## Drosophila melanogaster CG6439, isoform A (CG6439)

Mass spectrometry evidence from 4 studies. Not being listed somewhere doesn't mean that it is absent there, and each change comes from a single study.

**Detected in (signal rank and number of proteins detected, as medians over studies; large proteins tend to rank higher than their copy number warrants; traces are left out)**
* whole body [rank 99 of 3100 (1 study)]
* midgut [rank 360 of 1400 (1 study)]
* S2R+ cells [rank 880 of 4200 (1 study)]
* trachea [rank 480 of 700 (1 study)]

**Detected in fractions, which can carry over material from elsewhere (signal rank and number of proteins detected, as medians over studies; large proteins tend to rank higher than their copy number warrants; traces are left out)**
* S2 cells, lipid droplets [rank 730 of 4100 (1 study)]